**Mical1, [F-actin]-monooxygenase MICAL1 in Rattus norvegicus**

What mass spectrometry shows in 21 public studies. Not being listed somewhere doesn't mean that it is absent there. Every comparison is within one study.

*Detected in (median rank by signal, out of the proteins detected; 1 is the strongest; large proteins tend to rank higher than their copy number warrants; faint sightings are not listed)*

NR8383 macrophages [rank 390 of 1300 (1 study)]
NR8383 cells [rank 820 of 3700 (2 studies, 400 to 1200)]
thymus [rank 980 of 3800 (1 study)]
trigeminal ganglion [rank 1500 of 4800 (1 study)]
spleen [rank 1500 of 2600 (1 study)]
cardiac fibroblasts [rank 1700 of 2800 (1 study)]
bone marrow mesenchymal stromal cells [rank 2800 of 7300 (1 study)]
spinal cord [rank 3000 of 6600 (3 studies, 800 to 4600)]
cardiomyocytes [rank 2900 of 5500 (1 study)]
hippocampus [rank 3400 of 7300 (2 studies, 3000 to 3700)]
neurointermediate lobe of pituitary [rank 3500 of 7300 (2 studies, 3100 to 4000)]
heart primordium [rank 3700 of 7200 (1 study)]
primitive heart tube [rank 3900 of 7100 (1 study)]
cerebellar white matter [rank 3400 of 4900 (1 study)]
heart [rank 4200 of 6700 (1 study)]

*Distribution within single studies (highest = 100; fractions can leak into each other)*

fractions of INS-1E cells: cytoplasm 100

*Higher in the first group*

Tbx18 transduction vs GFP transduction [neonatal rat ventricular myocytes in culture]: 1.7x (n=5)

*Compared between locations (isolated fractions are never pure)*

cardiac fibroblasts vs cardiomyocytes [Rattus norvegicus]: 3.1x higher (n=3)